## Os09g0472100, ABC transporter in Oryza sativa

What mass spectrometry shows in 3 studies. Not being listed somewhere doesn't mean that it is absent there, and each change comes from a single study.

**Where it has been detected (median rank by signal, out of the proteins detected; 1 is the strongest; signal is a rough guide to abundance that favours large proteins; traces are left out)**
• leaf | no. 2300 of 7700 (2 studies, 2000 to 2600)

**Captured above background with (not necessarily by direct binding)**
• pull-down from GPX1-overexpressing line vs wild type, in pull-downs from native extracts of 2-week-old rice seedlings: 3.1× (n=3)

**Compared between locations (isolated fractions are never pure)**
• seed vs leaf, in Oryza sativa: 3.3× lower (n=3)